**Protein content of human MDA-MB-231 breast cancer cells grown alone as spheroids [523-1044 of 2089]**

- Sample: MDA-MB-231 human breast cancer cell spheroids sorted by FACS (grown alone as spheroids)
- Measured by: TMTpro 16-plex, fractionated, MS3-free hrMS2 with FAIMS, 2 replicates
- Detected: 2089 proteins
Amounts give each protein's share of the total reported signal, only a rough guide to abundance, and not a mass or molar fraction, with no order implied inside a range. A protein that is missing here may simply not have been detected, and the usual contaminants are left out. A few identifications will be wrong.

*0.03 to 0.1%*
symbol,description
ACO1,Cytoplasmic aconitate hydratase
ADK,Adenosine kinase
AHSA1,Activator of 90 kDa heat shock protein ATPase homolog 1
AIMP1,Aminoacyl tRNA synthase complex-interacting multifunctional protein 1
ALDH6A1,"Methylmalonate-semialdehyde/malonate-semialdehyde dehydrogenase [acylating], mitochondrial"
ANP32E,Acidic leucine-rich nuclear phosphoprotein 32 family member E
APEX1,DNA repair nuclease/redox regulator APEX1
ARPC1B,Actin-related protein 2/3 complex subunit 1B
ASAH1,Acid ceramidase
ATP6V1A,V-type proton ATPase catalytic subunit A
BAG6,Large proline-rich protein BAG6
CAVIN1,Caveolae-associated protein 1
CBFB,Core-binding factor subunit beta
CDV3,Protein CDV3 homolog
CLINT1,Clathrin interactor 1
COPE,Coatomer subunit epsilon
CRKL,Crk-like protein
CSDE1,Cold shock domain-containing protein E1
DBNL,Drebrin-like protein
DDX6,Probable ATP-dependent RNA helicase DDX6
DNAJA1,DnaJ homolog subfamily A member 1
DPP3,Dipeptidyl peptidase 3
DPY30,Protein dpy-30 homolog
ECHS1,"Enoyl-CoA hydratase, mitochondrial"
EEA1,Early endosome antigen 1
EIF3E,Eukaryotic translation initiation factor 3 subunit E
EIF5,Eukaryotic translation initiation factor 5
ELOB,Elongin-B
ENSA,Alpha-endosulfine
GET3,ATPase GET3
GLOD4,Glyoxalase domain-containing protein 4
GPX4,Phospholipid hydroperoxide glutathione peroxidase GPX4
GSR,"Glutathione reductase, mitochondrial"
GTF2I,General transcription factor II-I
H2BC20P,Putative histone H2B type 2-C
HADH,"Hydroxyacyl-coenzyme A dehydrogenase, mitochondrial"
HIBADH,"3-hydroxyisobutyrate dehydrogenase, mitochondrial"
HNRNPA0,Heterogeneous nuclear ribonucleoprotein A0
HSDL2,Hydroxysteroid dehydrogenase-like protein 2
IDH3A,"Isocitrate dehydrogenase [NAD] subunit alpha, mitochondrial"
IFIT3,Interferon-induced protein with tetratricopeptide repeats 3
ITGA6,Integrin alpha-6
ITPA,Inosine triphosphate pyrophosphatase
KARS1,Lysine--tRNA ligase
KTN1,Kinectin
LACTB2,Endoribonuclease LACTB2
LAMP1,Lysosome-associated membrane glycoprotein 1
LGALS3,Galectin-3
MACROH2A1,Core histone macro-H2A.1
MAGOHB,Protein mago nashi homolog 2
MAPK1,Mitogen-activated protein kinase 1
MARS1,"Methionine--tRNA ligase, cytoplasmic"
MCCC2,"Methylcrotonoyl-CoA carboxylase beta chain, mitochondrial"
MYO1C,Unconventional myosin-Ic
NES,Nestin
NSF,Vesicle-fusing ATPase
NUP93,Nuclear pore complex protein Nup93
NUTF2,Nuclear transport factor 2
OAT,"Ornithine aminotransferase, mitochondrial"
OXSR1,Serine/threonine-protein kinase OSR1
PFDN6,Prefoldin subunit 6
PHB1,Prohibitin 1
PHF5A,PHD finger-like domain-containing protein 5A
PRKAR1A,cAMP-dependent protein kinase type I-alpha regulatory subunit
PSMB6,Proteasome subunit beta type-6
PSMD10,26S proteasome non-ATPase regulatory subunit 10
PTBP3,Polypyrimidine tract-binding protein 3
RAB14,Ras-related protein Rab-14
RAD23B,UV excision repair protein RAD23 homolog B
RAD50,DNA repair protein RAD50
RANBP2,E3 SUMO-protein ligase RanBP2
RBM4,RNA-binding protein 4
RDX,Radixin
RPL13A,Large ribosomal subunit protein uL13
RPL17,Large ribosomal subunit protein uL22
RPL18,Large ribosomal subunit protein eL18
RPL35A,Large ribosomal subunit protein eL33
RPL9,Large ribosomal subunit protein uL6
RPS10,Small ribosomal subunit protein eS10
RPS11,Small ribosomal subunit protein uS17
RPS18,Small ribosomal subunit protein uS13
RPS6,Small ribosomal subunit protein eS6
RRBP1,Ribosome-binding protein 1
RUVBL1,RuvB-like 1
SDHA,"Succinate dehydrogenase [ubiquinone] flavoprotein subunit, mitochondrial"
SEC31A,Protein transport protein Sec31A
SEPTIN7,Septin-7
SERPINB9,Serpin B9
SGTA,Small glutamine-rich tetratricopeptide repeat-containing protein alpha
SH3BGRL,Adapter SH3BGRL
SNRPF,Small nuclear ribonucleoprotein F
SNX6,Sorting nexin-6
SOD1,Superoxide dismutase [Cu-Zn]
SRRT,Serrate RNA effector molecule homolog
SRSF6,Serine/arginine-rich splicing factor 6
STAT3,Signal transducer and activator of transcription 3
TAF15,TATA-binding protein-associated factor 2N
TARDBP,TAR DNA-binding protein 43
THOP1,Thimet oligopeptidase
THRAP3,Thyroid hormone receptor-associated protein 3
TPP1,Tripeptidyl-peptidase 1
TPT1,Translationally-controlled tumor protein
TRAP1,"Heat shock protein 75 kDa, mitochondrial"
TSN,Translin
TST,Thiosulfate sulfurtransferase
TUBA1C,Tubulin alpha-1C chain
TUBA4A,Tubulin alpha-4A chain
TXNL1,Thioredoxin-like protein 1
U2AF2,Splicing factor U2AF 65 kDa subunit
UBE2L3,Ubiquitin-conjugating enzyme E2 L3
UQCRC1,"Cytochrome b-c1 complex subunit 1, mitochondrial"
UQCRC2,"Cytochrome b-c1 complex subunit 2, mitochondrial"
USP14,Ubiquitin carboxyl-terminal hydrolase 14
USP9X,Ubiquitin carboxyl-terminal hydrolase 9X
VASP,Vasodilator-stimulated phosphoprotein
VAT1,Synaptic vesicle membrane protein VAT-1 homolog
VPS35,Vacuolar protein sorting-associated protein 35
YBX1,Y-box-binding protein 1
YBX3,Y-box-binding protein 3
ZYX,Zyxin

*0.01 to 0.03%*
gene,protein name
A0A096LPI6,Utp12 domain-containing protein
AARS1,"Alanine--tRNA ligase, cytoplasmic"
ACAA1,"3-ketoacyl-CoA thiolase, peroxisomal"
ACAA2,"3-ketoacyl-CoA thiolase, mitochondrial"
ACACA,Acetyl-CoA carboxylase 1
ACAT1,"Acetyl-CoA acetyltransferase, mitochondrial"
ACSL3,Fatty acid CoA ligase Acsl3
ACSS2,"Acetyl-coenzyme A synthetase, cytoplasmic"
ADGRE5,Adhesion G protein-coupled receptor E5
ADH5,Alcohol dehydrogenase class-3
AFG2A,ATPase family gene 2 protein homolog A
AGPS,"Alkyldihydroxyacetonephosphate synthase, peroxisomal"
AHCYL1,S-adenosylhomocysteine hydrolase-like protein 1
AHNAK2,Protein AHNAK2
ALDH18A1,Delta-1-pyrroline-5-carboxylate synthase
ALDH2,"Aldehyde dehydrogenase, mitochondrial"
ALDH9A1,4-trimethylaminobutyraldehyde dehydrogenase
ANXA5,Annexin A5
AP1B1,AP-1 complex subunit beta-1
AP1G1,AP-1 complex subunit gamma-1
AP2A1,AP-2 complex subunit alpha-1
AP2M1,AP-2 complex subunit mu
AP3B1,AP-3 complex subunit beta-1
API5,Apoptosis inhibitor 5
ARF6,ADP-ribosylation factor 6
ARHGEF1,Rho guanine nucleotide exchange factor 1
ARL2,ADP-ribosylation factor-like protein 2
ARL3,ADP-ribosylation factor-like protein 3
ARPC4,Actin-related protein 2/3 complex subunit 4
ARPC5,Actin-related protein 2/3 complex subunit 5
ARPC5L,Actin-related protein 2/3 complex subunit 5-like protein
ARRB1,Beta-arrestin-1
ATP1A1,Sodium/potassium-transporting ATPase subunit alpha-1
ATP5F1C,"ATP synthase F(1) complex subunit gamma, mitochondrial"
ATP5PO,"ATP synthase peripheral stalk subunit OSCP, mitochondrial"
B2M,Beta-2-microglobulin
BCAT2,"Branched-chain-amino-acid aminotransferase, mitochondrial"
BCLAF1,Bcl-2-associated transcription factor 1
BOLA2,BolA-like protein 2
BSG,Basigin
BYSL,Bystin
C3,Complement C3
CALD1,Caldesmon
CANX,Calnexin
CAPRIN1,Caprin-1
CAPZA1,F-actin-capping protein subunit alpha-1
CARM1,Histone-arginine methyltransferase CARM1
CARS1,"Cysteine--tRNA ligase, cytoplasmic"
CAT,Catalase
CBX1,Chromobox protein homolog 1
CCDC22,Coiled-coil domain-containing protein 22
CD2AP,CD2-associated protein
CD44,CD44 antigen
CDK1,Cyclin-dependent kinase 1
CHD4,Chromodomain-helicase-DNA-binding protein 4
CHORDC1,Cysteine and histidine-rich domain-containing protein 1
CKB,Creatine kinase B-type
CMBL,Carboxymethylenebutenolidase homolog
CNDP2,Cytosolic non-specific dipeptidase
COLGALT1,Procollagen galactosyltransferase 1
CORO1C,Coronin-1C
COX6B1,Cytochrome c oxidase subunit 6B1
CPNE1,Copine-1
CPOX,"Oxygen-dependent coproporphyrinogen-III oxidase, mitochondrial"
CST3,Cystatin-C
CST4,Cystatin-S
CSTB,Cystatin-B
CTBP1,C-terminal-binding protein 1
CTNNA1,Catenin alpha-1
CTNND1,Catenin delta-1
CUTA,Protein CutA
CZIB,CXXC motif containing zinc binding protein
DARS2,"Aspartate--tRNA ligase, mitochondrial"
DAZAP1,DAZ-associated protein 1
DBN1,Drebrin
DCPS,m7GpppX diphosphatase
DDAH1,"N(G),N(G)-dimethylarginine dimethylaminohydrolase 1"
DDX1,ATP-dependent RNA helicase DDX1
DDX46,Probable ATP-dependent RNA helicase DDX46
DDX5,Probable ATP-dependent RNA helicase DDX5
DNAJB11,DnaJ homolog subfamily B member 11
DNM1L,Dynamin-1-like protein
DNPH1,5-hydroxymethyl-dUMP N-hydrolase
DRG2,Developmentally-regulated GTP-binding protein 2
DTYMK,Thymidylate kinase
DYNLL1,"Dynein light chain 1, cytoplasmic"
DYNLT3,Dynein light chain Tctex-type 3
EBNA1BP2,Probable rRNA-processing protein EBP2
ECI1,"Enoyl-CoA delta isomerase 1, mitochondrial"
ECI2,Enoyl-CoA delta isomerase 2
EDF1,Endothelial differentiation-related factor 1
EFHD2,EF-hand domain-containing protein D2
EHD1,EH domain-containing protein 1
EIF2A,Eukaryotic translation initiation factor 2A
EIF2B1,Translation initiation factor eIF2B subunit alpha
EIF3D,Eukaryotic translation initiation factor 3 subunit D
EIF3F,Eukaryotic translation initiation factor 3 subunit F
EIF3J,Eukaryotic translation initiation factor 3 subunit J
EIF3K,Eukaryotic translation initiation factor 3 subunit K
EIF3L,Eukaryotic translation initiation factor 3 subunit L
EIF4B,Eukaryotic translation initiation factor 4B
EIF4E,Eukaryotic translation initiation factor 4E
EIF4H,Eukaryotic translation initiation factor 4H
ELAVL1,ELAV-like protein 1
EPS15L1,Epidermal growth factor receptor substrate 15-like 1
ERAP1,Endoplasmic reticulum aminopeptidase 1
ERH,Enhancer of rudimentary homolog
ESD,S-formylglutathione hydrolase
ETF1,Eukaryotic peptide chain release factor subunit 1
EXOC7,Exocyst complex component 7
EXOSC1,Exosome complex component CSL4
FABP5,Fatty acid-binding protein 5
FAM114A1,Protein NOXP20
FAM136A,Protein FAM136A
FAM50A,Protein FAM50A
FBL,rRNA 2'-O-methyltransferase fibrillarin
FKBP2,Peptidyl-prolyl cis-trans isomerase FKBP2
FN1,Fibronectin
FUBP3,Far upstream element-binding protein 3
FXR1,RNA-binding protein FXR1
GAA,Lysosomal alpha-glucosidase
GALK1,Galactokinase
GCLC,Glutamate--cysteine ligase catalytic subunit
GFPT1,Glutamine--fructose-6-phosphate aminotransferase [isomerizing] 1
GMDS,"GDP-mannose 4,6 dehydratase"
GMFB,Glia maturation factor beta
GNAI2,Guanine nucleotide-binding protein G(i) subunit alpha-2
GNAS,Guanine nucleotide-binding protein G(s) subunit alpha isoforms XLas
GNPDA1,Glucosamine-6-phosphate deaminase 1
GNPNAT1,Glucosamine 6-phosphate N-acetyltransferase
GOLGA4,Golgin subfamily A member 4
GOT1,"Aspartate aminotransferase, cytoplasmic"
GRHPR,Glyoxylate reductase/hydroxypyruvate reductase
GSPT1,Eukaryotic peptide chain release factor GTP-binding subunit ERF3A
GSS,Glutathione synthetase
GSTZ1,Maleylacetoacetate isomerase
H1-3,Histone H1.3
H3-7,Histone H3-7
H3C1,Histone H3.1
H6PD,GDH/6PGL endoplasmic bifunctional protein
HCFC1,Host cell factor 1
HDGFL2,Hepatoma-derived growth factor-related protein 2
HEBP2,Heme-binding protein 2
HGS,Hepatocyte growth factor-regulated tyrosine kinase substrate
HINT2,Adenosine 5'-monophosphoramidase HINT2
HMGB3,High mobility group protein B3
HNRNPH3,Heterogeneous nuclear ribonucleoprotein H3
HPCAL1,Hippocalcin-like protein 1
HSD17B10,3-hydroxyacyl-CoA dehydrogenase type-2
HSPA6,Heat shock 70 kDa protein 6
IDE,Insulin-degrading enzyme
IDH2,"Isocitrate dehydrogenase [NADP], mitochondrial"
IDH3B,"Isocitrate dehydrogenase [NAD] subunit beta, mitochondrial"
IGF2R,Cation-independent mannose-6-phosphate receptor
IMPDH1,Inosine-5'-monophosphate dehydrogenase 1
IPO5,Importin-5
IPO7,Importin-7
ITGA2,Integrin alpha-2
ITGB4,Integrin beta-4
JPT1,Jupiter microtubule associated homolog 1
JPT2,Jupiter microtubule associated homolog 2
JUP,Junction plakoglobin
KDM1A,Lysine-specific histone demethylase 1A
KIF5B,Kinesin-1 heavy chain
KLC1,Kinesin light chain 1
LANCL1,Glutathione S-transferase LANCL1
LDLR,Low-density lipoprotein receptor
LIPA,Lysosomal acid lipase/cholesteryl ester hydrolase
LSM14A,Protein LSM14 homolog A
LSM7,U6 snRNA-associated Sm-like protein LSm7
LUC7L2,Putative RNA-binding protein Luc7-like 2
MAGED2,Melanoma-associated antigen D2
MANF,Mesencephalic astrocyte-derived neurotrophic factor
MAP4,Microtubule-associated protein 4
MAPK3,Mitogen-activated protein kinase 3
MARCKS,Myristoylated alanine-rich C-kinase substrate
MAT2B,Methionine adenosyltransferase 2 subunit beta
MCFD2,Multiple coagulation factor deficiency protein 2
MCM2,DNA replication licensing factor MCM2
MCM3,DNA replication licensing factor MCM3
MCM6,DNA replication licensing factor MCM6
MCTS1,Malignant T-cell-amplified sequence 1
ME1,NADP-dependent malic enzyme
MIF,Macrophage migration inhibitory factor
MPST,3-mercaptopyruvate sulfurtransferase
MRPL12,Large ribosomal subunit protein bL12m
MRPL19,Large ribosomal subunit protein bL19m
MRPS22,Small ribosomal subunit protein mS22
MRPS27,Small ribosomal subunit protein mS27
MSH2,DNA mismatch repair protein Msh2
MT1G,Metallothionein-1G
MTPN,Myotrophin
MTREX,Exosome RNA helicase MTR4
MUC5B,Mucin-5B
MYH14,Myosin-14
NAA15,"N-alpha-acetyltransferase 15, NatA auxiliary subunit"
NACA,"Nascent polypeptide-associated complex subunit alpha, muscle-specific form"
NANS,N-acetylneuraminate-9-phosphate synthase
NARS1,"Asparagine--tRNA ligase, cytoplasmic"
NASP,Nuclear autoantigenic sperm protein
NCBP1,Nuclear cap-binding protein subunit 1
NDUFS1,"NADH-ubiquinone oxidoreductase 75 kDa subunit, mitochondrial"
NDUFV2,"NADH dehydrogenase [ubiquinone] flavoprotein 2, mitochondrial"
NEDD8,Ubiquitin-like protein NEDD8
NEFM,Neurofilament medium polypeptide
NHERF1,Na(+)/H(+) exchange regulatory cofactor NHE-RF1
NIF3L1,NIF3-like protein 1
NIPSNAP3A,Protein NipSnap homolog 3A
NMT1,Glycylpeptide N-tetradecanoyltransferase 1
NOMO2,BOS complex subunit NOMO2
NPC2,NPC intracellular cholesterol transporter 2
NRDC,Nardilysin
NSFL1C,NSFL1 cofactor p47
NUCB1,Nucleobindin-1
NUCB2,Nucleobindin-2
NUCKS1,Nuclear ubiquitous casein and cyclin-dependent kinase substrate 1
NUDCD1,NudC domain-containing protein 1
NUDT21,Cleavage and polyadenylation specificity factor subunit 5
NUP155,Nuclear pore complex protein Nup155
NUP214,Nuclear pore complex protein Nup214
NUP88,Nuclear pore complex protein Nup88
OGFR,Opioid growth factor receptor
PACSIN2,Protein kinase C and casein kinase substrate in neurons protein 2
PAFAH1B2,Platelet-activating factor acetylhydrolase IB subunit alpha2
PAK2,Serine/threonine-protein kinase PAK 2
PALLD,Palladin
PARP4,Protein mono-ADP-ribosyltransferase PARP4
PBDC1,Protein PBDC1
PCBP2,Poly(rC)-binding protein 2
PCK2,"Phosphoenolpyruvate carboxykinase [GTP], mitochondrial"
PDAP1,28 kDa heat- and acid-stable phosphoprotein
PEA15,Astrocytic phosphoprotein PEA-15
PEPD,Xaa-Pro dipeptidase
PFDN2,Prefoldin subunit 2
PFKL,"ATP-dependent 6-phosphofructokinase, liver type"
PGAM4,Probable phosphoglycerate mutase 4
PITPNB,Phosphatidylinositol transfer protein beta isoform
PLOD3,Multifunctional procollagen lysine hydroxylase and glycosyltransferase LH3
PMPCB,Mitochondrial-processing peptidase subunit beta
PNP,Purine nucleoside phosphorylase
PNPO,Pyridoxine-5'-phosphate oxidase
POFUT1,GDP-fucose protein O-fucosyltransferase 1
PPIF,"Peptidyl-prolyl cis-trans isomerase F, mitochondrial"
PPM1G,Protein phosphatase 1G
PPP1R14B,Protein phosphatase 1 regulatory subunit 14B
PPP1R7,Protein phosphatase 1 regulatory subunit 7
PPP6C,Serine/threonine-protein phosphatase 6 catalytic subunit
PPP6R3,Serine/threonine-protein phosphatase 6 regulatory subunit 3
PRKAR2A,cAMP-dependent protein kinase type II-alpha regulatory subunit
PRMT5,Protein arginine N-methyltransferase 5
PSMA2,Proteasome subunit alpha type-2
PSMB2,Proteasome subunit beta type-2
PSMB4,Proteasome subunit beta type-4
PSMB5,Proteasome subunit beta type-5
PSMB7,Proteasome subunit beta type-7
PSMC1,26S proteasome regulatory subunit 4
PSMC5,26S proteasome regulatory subunit 8
PSMD14,26S proteasome non-ATPase regulatory subunit 14
PSMD3,26S proteasome non-ATPase regulatory subunit 3
PSMD4,26S proteasome non-ATPase regulatory subunit 4
PSMD5,26S proteasome non-ATPase regulatory subunit 5
PSMD8,26S proteasome non-ATPase regulatory subunit 8
PSMD9,26S proteasome non-ATPase regulatory subunit 9
PTPN11,Tyrosine-protein phosphatase non-receptor type 11
PUF60,Poly(U)-binding-splicing factor PUF60
RAB2B,Ras-related protein Rab-2B
RAB4B,Ras-related protein Rab-4B
RAB5C,Ras-related protein Rab-5C
RAB6A,Ras-related protein Rab-6A
RANGAP1,Ran GTPase-activating protein 1
RAP1BL,Ras-related protein Rap-1b-like protein
RBBP7,Histone-binding protein RBBP7
RBM12,RNA-binding protein 12
RBM14,RNA-binding protein 14
RBM25,RNA-binding protein 25
RBM3,RNA-binding protein 3
RBM39,RNA-binding protein 39
RBMX,"RNA-binding motif protein, X chromosome"
RCC2,Protein RCC2
RCN2,Reticulocalbin-2
RHOC,Rho-related GTP-binding protein RhoC
RMDN1,Regulator of microtubule dynamics protein 1
RNASET2,Ribonuclease T2
RPA1,Replication protein A 70 kDa DNA-binding subunit
RPA3,Replication protein A 14 kDa subunit
RPL12,Large ribosomal subunit protein uL11
RPL18A,Large ribosomal subunit protein eL20
RPL19,Large ribosomal subunit protein eL19
RPL21,Large ribosomal subunit protein eL21
RPL23,Large ribosomal subunit protein uL14
RPL23A,Large ribosomal subunit protein uL23
RPL30,Large ribosomal subunit protein eL30
RPL34,Large ribosomal subunit protein eL34
RPL37A,Large ribosomal subunit protein eL43
RPL39P5,Putative ribosomal protein eL39-like 5
RPL7L1,Ribosomal protein uL30-like
RPL8,Large ribosomal subunit protein uL2
RPS14,Small ribosomal subunit protein uS11
RPS15,Small ribosomal subunit protein uS19
RPS15A,Small ribosomal subunit protein uS8
RPS21,Small ribosomal subunit protein eS21
RPS23,Small ribosomal subunit protein uS12
RPS25,Small ribosomal subunit protein eS25
RPS28,Small ribosomal subunit protein eS28
RPS6KA1,Ribosomal protein S6 kinase alpha-1
RTCB,RNA-splicing ligase RtcB homolog
RTN4,Reticulon-4
RTRAF,"RNA transcription, translation and transport factor protein"
S100A13,Protein S100-A13
S100A16,Protein S100-A16
S100A2,Protein S100-A2
S100P,Protein S100-P
SAE1,SUMO-activating enzyme subunit 1
SAFB,Scaffold attachment factor B1
SAMHD1,Deoxynucleoside triphosphate triphosphohydrolase SAMHD1
SAP18,Histone deacetylase complex subunit SAP18
SAR1B,Small COPII coat GTPase SAR1B
SART3,"Spliceosome associated factor 3, U4/U6 recycling protein"
SBDS,Ribosome maturation protein SBDS
SCARB2,Lysosome membrane protein 2
SDCBP,Syntenin-1
SDF4,45 kDa calcium-binding protein
SDHB,"Succinate dehydrogenase [ubiquinone] iron-sulfur subunit, mitochondrial"
SEC13,Protein SEC13 homolog
SEC16A,Protein transport protein Sec16A
SEC23B,Protein transport protein Sec23B
SEC24C,Protein transport protein Sec24C
SEPTIN11,Septin-11
SEPTIN8,Septin-8
SEPTIN9,Septin-9
SERBP1,SERPINE1 mRNA-binding protein 1
SERPINB1,Leukocyte elastase inhibitor
SH3BGRL3,SH3 domain-binding glutamic acid-rich-like protein 3
SH3GL1,Endophilin-A2
SKP1,S-phase kinase-associated protein 1
SMARCA5,SWI/SNF-related matrix-associated actin-dependent regulator of chromatin subfamily A member 5
SMARCC2,SWI/SNF complex subunit SMARCC2
SMS,Spermine synthase
SNRNP40,U5 small nuclear ribonucleoprotein 40 kDa protein
SNRPA,U1 small nuclear ribonucleoprotein A
SNRPD1,Small nuclear ribonucleoprotein Sm D1
SNRPE,Small nuclear ribonucleoprotein E
SNRPGP15,Putative small nuclear ribonucleoprotein G-like protein 15
SNX2,Sorting nexin-2
SPR,Sepiapterin reductase
SPTBN4,"Spectrin beta chain, non-erythrocytic 4"
SQOR,"Sulfide:quinone oxidoreductase, mitochondrial"
SRP9,Signal recognition particle 9 kDa protein
SRSF2,Serine/arginine-rich splicing factor 2
SRSF7,Serine/arginine-rich splicing factor 7
STAMBP,STAM-binding protein
STAT1,Signal transducer and activator of transcription 1-alpha/beta
STAU1,Double-stranded RNA-binding protein Staufen homolog 1
STOML2,"Stomatin-like protein 2, mitochondrial"
SUCLG1,"Succinate--CoA ligase [ADP/GDP-forming] subunit alpha, mitochondrial"
SUPT16H,FACT complex subunit SPT16
SYAP1,Synapse-associated protein 1
TCERG1,Transcription elongation regulator 1
TFG,Protein TFG
TIAL1,Nucleolysin TIAR
TIMM44,Mitochondrial import inner membrane translocase subunit TIM44
TIMM9,Mitochondrial import inner membrane translocase subunit Tim9
TIMP1,Metalloproteinase inhibitor 1
TJP2,Tight junction protein 2
TMOD3,Tropomodulin-3
TMSB10,Thymosin beta-10
TMSB4X,Thymosin beta-4
TOP1,DNA topoisomerase 1
TPD52,Tumor protein D52
TPM4,Tropomyosin alpha-4 chain
TPP2,Tripeptidyl-peptidase 2
TUBB6,Tubulin beta-6 chain
TXN2,"Thioredoxin, mitochondrial"
TXNDC12,Thioredoxin domain-containing protein 12
TXNDC17,Thioredoxin domain-containing protein 17
TXNRD1,"Thioredoxin reductase 1, cytoplasmic"
UBA2,SUMO-activating enzyme subunit 2
UBA6,Ubiquitin-like modifier-activating enzyme 6
UBE2D2,Ubiquitin-conjugating enzyme E2 D2
UBE2E3,Ubiquitin-conjugating enzyme E2 E3
UBE2I,SUMO-conjugating enzyme UBC9
UBE2K,Ubiquitin-conjugating enzyme E2 K
UBE2M,NEDD8-conjugating enzyme Ubc12
UBE2V1,Ubiquitin-conjugating enzyme E2 variant 1
UBE2Z,Ubiquitin-conjugating enzyme E2 Z
UCHL3,Ubiquitin carboxyl-terminal hydrolase isozyme L3
UFC1,Ubiquitin-fold modifier-conjugating enzyme 1
UGGT1,UDP-glucose:glycoprotein glucosyltransferase 1
UQCRFS1P1,Putative cytochrome b-c1 complex subunit Rieske-like protein 1
USO1,General vesicular transport factor p115
USP5,Ubiquitin carboxyl-terminal hydrolase 5
USP7,Ubiquitin carboxyl-terminal hydrolase 7
VBP1,Prefoldin subunit 3
VPS26A,Vacuolar protein sorting-associated protein 26A
WARS1,"Tryptophan--tRNA ligase, cytoplasmic"
WDR12,Ribosome biogenesis protein WDR12
XPNPEP1,Xaa-Pro aminopeptidase 1
XPO5,Exportin-5
XPOT,Exportin-T
YLPM1,YLP motif-containing protein 1
YWHAG,14-3-3 protein gamma
YWHAH,14-3-3 protein eta